## Danio rerio dnmt3ba, DNA (cytosine-5-)-methyltransferase

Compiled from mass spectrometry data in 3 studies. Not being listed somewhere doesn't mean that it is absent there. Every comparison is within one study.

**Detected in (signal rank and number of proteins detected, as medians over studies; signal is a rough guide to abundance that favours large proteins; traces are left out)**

- endothelial cells; no. 1400 of 2000 (1 study)
- larval trunk; no. 3200 of 6800 (1 study)

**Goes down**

- zebrafish PAC2 embryonic cell line cultured cells; day 28 (late stationary phase) vs day 4 (early exponential phase): 2.3× (n=3)
- zebrafish PAC2 embryonic cell line cultured cells; day 18 (early stationary phase) vs day 7 (mid-exponential phase): 2× (n=3)